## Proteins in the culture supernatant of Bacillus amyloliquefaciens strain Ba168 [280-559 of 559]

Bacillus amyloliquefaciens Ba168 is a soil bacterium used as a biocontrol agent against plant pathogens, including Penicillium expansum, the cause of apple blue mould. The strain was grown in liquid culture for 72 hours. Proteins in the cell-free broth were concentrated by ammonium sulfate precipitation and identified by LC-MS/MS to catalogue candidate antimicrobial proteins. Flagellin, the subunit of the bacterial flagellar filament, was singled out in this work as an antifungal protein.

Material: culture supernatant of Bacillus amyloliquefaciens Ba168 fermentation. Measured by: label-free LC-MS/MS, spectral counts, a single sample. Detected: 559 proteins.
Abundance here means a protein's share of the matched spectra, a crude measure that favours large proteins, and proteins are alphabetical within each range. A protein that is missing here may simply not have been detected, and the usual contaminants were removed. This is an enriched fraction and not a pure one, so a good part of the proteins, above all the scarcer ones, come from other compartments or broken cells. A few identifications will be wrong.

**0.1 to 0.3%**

| gene | protein |
| --- | --- |
| A0AAP4DH77 | Dipeptidase PepV |
| aat | Amino transferase |
| acoB | Acetoin:2,6-dichlorophenolindophenol oxidoreductase subunit beta |
| argG | Argininosuccinate synthase |
| aroF | Chorismate synthase |
| atpG | ATP synthase gamma chain |
| bioB | Biotin synthase |
| BKP66_02170 | Alpha-ketoacid dehydrogenase subunit beta |
| BKP66_02380 | Repressor |
| BKP66_02520 | Oxidoreductase |
| BKP66_02550 | PTS glucose transporter subunit IICBA |
| BKP66_04770 | Spore protein |
| BKP66_09500 | Lipoprotein |
| BKP66_09890 | ESAT-6-like protein |
| BKP66_10925 | YtxH domain-containing protein |
| BKP66_11985 | Acetolactate synthase small subunit |
| BKP66_12810 | GatB/YqeY domain-containing protein |
| BKP66_16250 | Aspartokinase |
| BKP66_16660 | Stress protein |
| BKP66_17675 | Cold-inducible protein YdjO |
| BKP66_18585 | Putative NAD(P)H nitroreductase |
| BKP66_19455 | Nucleoid-associated protein BKP66_19455 |
| bmyB | BmyB protein |
| brxB | Bacilliredoxin BrxB |
| clpX | ATP-dependent Clp protease ATP-binding subunit ClpX |
| deoD | Purine nucleoside phosphorylase DeoD-type |
| glcK | Glucokinase |
| glyS | Glycine--tRNA ligase beta subunit |
| gpmI | 2,3-bisphosphoglycerate-independent phosphoglycerate mutase |
| gpsA | Glycerol-3-phosphate dehydrogenase |
| guaA | GMP synthase [glutamine-hydrolyzing] |
| hemH | Coproporphyrin III ferrochelatase |
| hisS | Histidine--tRNA ligase |
| htpG | Chaperone protein HtpG |
| leuA | 2-isopropylmalate synthase |
| leuC | 3-isopropylmalate dehydratase large subunit |
| msrB | Peptide methionine sulfoxide reductase MsrB |
| mtnD | Acireductone dioxygenase |
| opuAA | Quaternary amine transport ATP-binding protein |
| P00648 | Ribonuclease |
| pheT | Phenylalanine--tRNA ligase beta subunit |
| PV946_00110 | 3-ketoacyl-ACP reductase |
| PV946_00875 | Conserved virulence factor C family protein |
| PV946_01765 | Aldo/keto reductase |
| PV946_02235 | Asp23/Gls24 family envelope stress response protein |
| PV946_02250 | SpoIIIAH-like family protein |
| PV946_02645 | Cytochrome c |
| PV946_05475 | NlpC/P60 family protein |
| PV946_05710 | Right-handed parallel beta-helix repeat-containing protein |
| PV946_07605 | DUF3298 and DUF4163 domain-containing protein |
| PV946_09205 | AbrB/MazE/SpoVT family DNA-binding domain-containing protein |
| PV946_09220 | Aminopeptidase |
| PV946_09270 | Efflux RND transporter periplasmic adaptor subunit |
| PV946_10310 | Cytochrome P450 |
| PV946_11050 | Nucleotide-binding protein PV946_11050 |
| PV946_11250 | YrpD family protein |
| PV946_11755 | Alkaline phosphatase |
| PV946_15035 | Glycosyltransferase |
| PV946_15865 | Uncharacterized protein |
| PV946_19030 | CamS family sex pheromone protein |
| PV946_19225 | VOC family protein |
| PV946_19290 | LTA synthase family protein |
| PV946_19330 | Aldehyde dehydrogenase family protein |
| PV946_19565 | NAD(P)H-dependent oxidoreductase |
| PV946_19585 | Type 1 glutamine amidotransferase |
| PV946_19895 | SH3 domain-containing protein |
| pyrR | Bifunctional protein PyrR |
| rbfA | Ribosome-binding factor A |
| rnr | Ribonuclease R |
| rplE | Large ribosomal subunit protein uL5 |
| rplK | Large ribosomal subunit protein uL11 |
| rplL | Large ribosomal subunit protein bL12 |
| rplV | Large ribosomal subunit protein uL22 |
| rpmB | Large ribosomal subunit protein bL28 |
| rpoA | DNA-directed RNA polymerase subunit alpha |
| rpoZ | DNA-directed RNA polymerase subunit omega |
| rpsK | Small ribosomal subunit protein uS11 |
| rpsQ | Small ribosomal subunit protein uS17 |
| secDF | Multifunctional fusion protein |
| spo0F | Sporulation initiation phosphotransferase Spo0F |
| spoVS | Stage V sporulation protein S |
| sufB | Fe-S cluster assembly protein SufB |
| typA | Large ribosomal subunit assembly factor BipA |
| ychF | Ribosome-binding ATPase YchF |
| yhaM | 3'-5' exoribonuclease YhaM |
| yugI | S1 domain-containing post-transcriptional regulator GSP13 |
| zwf | Glucose-6-phosphate 1-dehydrogenase |

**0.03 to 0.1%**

| gene | protein |
| --- | --- |
| A0A5P6A7G4 | Polyketide synthase module-related protein |
| abrB | Transition state genes transcriptional regulator AbrB |
| accA | Acetyl-coenzyme A carboxylase carboxyl transferase subunit alpha |
| accB | Biotin carboxyl carrier protein of acetyl-CoA carboxylase |
| ald | Alanine dehydrogenase |
| apt | Adenine phosphoribosyltransferase |
| argH | Argininosuccinate lyase |
| aroE | 3-phosphoshikimate 1-carboxyvinyltransferase |
| asnB | asparagine synthase (glutamine-hydrolyzing) |
| atpH | ATP synthase subunit delta |
| ba-cap | Metal-dependent carboxypeptidase |
| BKP66_00430 | Alcohol dehydrogenase |
| BKP66_00850 | VOC domain-containing protein |
| BKP66_00975 | Cell fate (Sporulation/competence/biofilm development) regulator YmcA (YheA/YmcA/DUF963 family) |
| BKP66_01565 | DhaL domain-containing protein |
| BKP66_02310 | PTS fructose transporter subunit IIA |
| BKP66_02400 | UPF0180 protein BKP66_02400 |
| BKP66_02925 | 6-phosphogluconolactonase |
| BKP66_03105 | Phage portal protein |
| BKP66_03970 | Oligopeptidase F |
| BKP66_04845 | Polyketide beta-ketoacyl:ACP synthase |
| BKP66_05215 | Catalase |
| BKP66_05390 | Beta sliding clamp |
| BKP66_05460 | DUF951 domain-containing protein |
| BKP66_05800 | DUF2188 domain-containing protein |
| BKP66_05930 | Aspartate phosphatase |
| BKP66_06660 | GTP diphosphokinase |
| BKP66_07155 | Tautomerase |
| BKP66_07980 | Glycosyl transferase |
| BKP66_07995 | Teichoic acid ABC transporter ATP-binding protein |
| BKP66_08740 | Uncharacterized protein |
| BKP66_08795 | LytTR family transcriptional regulator |
| BKP66_09105 | Peptidase M84 |
| BKP66_10210 | YjbQ family protein |
| BKP66_10340 | DinB-like domain-containing protein |
| BKP66_10635 | Phospholipase |
| BKP66_10895 | Thiol reductase thioredoxin |
| BKP66_10905 | tRNA-binding protein |
| BKP66_11550 | Aspartokinase |
| BKP66_12310 | GTP pyrophosphokinase |
| BKP66_12950 | tRNA methyltransferase |
| BKP66_13180 | HTH-type transcriptional regulator SinR |
| BKP66_18270 | Glycerol phosphate lipoteichoic acid synthase |
| cshB | DEAD-box ATP-dependent RNA helicase CshB |
| ctaE | Cytochrome c oxidase subunit III |
| cysH | Adenosine 5'-phosphosulfate reductase |
| dacA | serine-type D-Ala-D-Ala carboxypeptidase |
| darA | Cyclic di-AMP receptor DarA |
| ddl | D-alanine--D-alanine ligase |
| def | Peptide deformylase |
| deoB | Phosphopentomutase |
| deoC | Deoxyribose-phosphate aldolase |
| dfnA | [acyl-carrier-protein] S-malonyltransferase |
| dfnD | Difficidin polyketide synthase |
| dfnH | Difficidin polyketide synthase |
| difM | Putative cytochrome P450 monooxygenase |
| dnaA | Chromosomal replication initiator protein DnaA |
| dnaJ | Chaperone protein DnaJ |
| efp | Elongation factor P |
| fabF | 3-oxoacyl-[acyl-carrier-protein] synthase 2 |
| ffh | Signal recognition particle protein |
| flgG | Flagellar basal body rod protein FlgG |
| floA | Flotillin-like protein FloA |
| folE | GTP cyclohydrolase 1 |
| ftsA | Cell division protein FtsA |
| ftsY | Signal recognition particle receptor FtsY |
| gabD | Aldehyde dehydrogenase |
| glmM | Phosphoglucosamine mutase |
| glmS | Glutamine--fructose-6-phosphate aminotransferase [isomerizing] |
| glyQ | Glycine--tRNA ligase alpha subunit |
| gmk | Guanylate kinase |
| gpsB | Cell cycle protein GpsB |
| groES | Co-chaperonin GroES |
| grpE | Protein GrpE |
| gryA | DNA topoisomerase (ATP-hydrolyzing) |
| gsiB | Glucose starvation-inducible protein GsiB |
| gyrB | DNA gyrase subunit B |
| hisD | Histidinol dehydrogenase |
| ileS | Isoleucine--tRNA ligase |
| ispG | 4-hydroxy-3-methylbut-2-en-1-yl diphosphate synthase (flavodoxin) |
| leuB | 3-isopropylmalate dehydrogenase |
| lip4 | Lipase |
| lutB | Lactate utilization protein B |
| map | Methionine aminopeptidase |
| minD | Septum site-determining protein MinD |
| murB | UDP-N-acetylenolpyruvoylglucosamine reductase |
| murC | UDP-N-acetylmuramate--L-alanine ligase |
| nadE | NH(3)-dependent NAD(+) synthetase |
| nirD | Nitrite reductase small subunit NirD |
| panD | Aspartate 1-decarboxylase |
| pbpB | serine-type D-Ala-D-Ala carboxypeptidase |
| pfkA | ATP-dependent 6-phosphofructokinase |
| ppaC | Probable manganese-dependent inorganic pyrophosphatase |
| prkA | Serine/threonine protein kinase PrkA |
| proA | Gamma-glutamyl phosphate reductase |
| proS | Proline--tRNA ligase |
| prs | Ribose-phosphate pyrophosphokinase |
| pruA | 1-pyrroline-5-carboxylate dehydrogenase |
| purC | Phosphoribosylaminoimidazole-succinocarboxamide synthase |
| purD | Phosphoribosylamine--glycine ligase |
| purH | Bifunctional purine biosynthesis protein PurH |
| PV946_00235 | LysM peptidoglycan-binding domain-containing protein |
| PV946_00425 | Nitroreductase family protein |
| PV946_00800 | MarR family transcriptional regulator |
| PV946_00865 | BrxA/BrxB family bacilliredoxin |
| PV946_01240 | Menaquinol:cytochrome c reductase iron-sulfur subunit |
| PV946_01255 | Tetratricopeptide repeat protein |
| PV946_01495 | Sugar dehydratase |
| PV946_01530 | Pseudouridine synthase |
| PV946_01725 | NAD-dependent malic enzyme |
| PV946_01910 | SDR family oxidoreductase |
| PV946_02040 | Transporter substrate-binding domain-containing protein |
| PV946_02160 | NADH-dependent flavin oxidoreductase |
| PV946_03150 | YrrS family protein |
| PV946_03515 | SPOR domain-containing protein |
| PV946_04665 | Rhodanese-like domain-containing protein |
| PV946_05285 | Carboxylic ester hydrolase |
| PV946_05635 | PEP/pyruvate-binding domain-containing protein |
| PV946_06085 | SH3 domain-containing protein |
| PV946_06420 | Rrf2 family transcriptional regulator |
| PV946_06745 | nitrate reductase (quinone) |
| PV946_06950 | SDR family oxidoreductase |
| PV946_07400 | Branched-chain-amino-acid aminotransferase |
| PV946_07565 | DUF4352 domain-containing protein |
| PV946_10025 | Phage portal protein |
| PV946_10130 | Phage major capsid protein |
| PV946_10210 | PH domain-containing protein |
| PV946_10400 | Arabinogalactan endo-beta-1,4-galactanase |
| PV946_11010 | Intracellular proteinase inhibitor BsuPI domain-containing protein |
| PV946_11055 | Bifunctional homocysteine S-methyltransferase/methylenetetrahydrofolate reductase |
| PV946_11310 | Histidine phosphatase family protein |
| PV946_11420 | M20 family metallopeptidase |
| PV946_11440 | HIT family protein |
| PV946_11460 | YtxH domain-containing protein |
| PV946_11530 | YhzD family protein |
| PV946_11690 | Aminotransferase |
| PV946_11940 | NAD(P)H-dependent oxidoreductase |
| PV946_12785 | MotE family protein |
| PV946_13115 | DUF4115 domain-containing protein |
| PV946_15350 | DinB family protein |
| PV946_15675 | Anti-sigma regulatory factor |
| PV946_16080 | DUF1775 domain-containing protein |
| PV946_16490 | Antimicrobial peptide LCI |
| PV946_16590 | TerD family protein |
| PV946_16880 | YbyB |
| PV946_17825 | Uncharacterized protein |
| PV946_17865 | Fructosamine deglycase |
| PV946_18030 | NifU family protein |
| PV946_18035 | YuzD family protein |
| PV946_18425 | Kinase-associated lipoprotein B |
| PV946_18450 | Lrp/AsnC family transcriptional regulator |
| PV946_18470 | Iron-containing alcohol dehydrogenase |
| PV946_19485 | acylphosphatase |
| PV946_19520 | YfmQ family protein |
| PV946_19880 | Serine protease |
| PV946_20000 | UvrB/UvrC motif-containing protein |
| PV946_20025 | PIN/TRAM domain-containing protein |
| PV946_20360 | Iron-sulfur cluster carrier protein |
| pyrH | Uridylate kinase |
| rapZ | RNase adapter RapZ |
| resD | DNA-binding response regulator |
| rho | Transcription termination factor Rho |
| rncS | Ribonuclease 3 |
| rplP | Large ribosomal subunit protein uL16 |
| rplU | Large ribosomal subunit protein bL21 |
| rpmA | Large ribosomal subunit protein bL27 |
| rpmE2 | Large ribosomal subunit protein bL31B |
| rpmJ | Large ribosomal subunit protein bL36 |
| rpoY | DNA-directed RNA polymerase subunit epsilon |
| rpsF | Small ribosomal subunit protein bS6 |
| rpsP | Small ribosomal subunit protein bS16 |
| rqcH | Rqc2 homolog RqcH |
| rqcP | RQC P-site tRNA stabilizing factor |
| rsbV | Anti-sigma factor antagonist |
| rsbW | Serine-protein kinase RsbW |
| safA | SafA/ExsA family spore coat assembly protein |
| serC | Phosphoserine aminotransferase |
| spx | Global transcriptional regulator Spx |
| ssbA | Single-stranded DNA-binding protein |
| sufS | Cysteine desulfurase |
| tagD | Glycerol-3-phosphate cytidylyltransferase |
| tenA | Aminopyrimidine aminohydrolase |
| thiF | Thiazole biosynthesis adenylyltransferase ThiF |
| thiG | Thiazole synthase |
| thrS | Threonine--tRNA ligase |
| trpS | Tryptophan--tRNA ligase |
| trxB | Thioredoxin reductase |
| tyrA | Prephenate dehydrogenase |
| upp | Uracil phosphoribosyltransferase |
| xynD | XynD protein |
| yhbY | Ribosome assembly RNA-binding protein YhbY |
| yvfG | Protein YvfG |
| yvzC | Transcriptional regulator |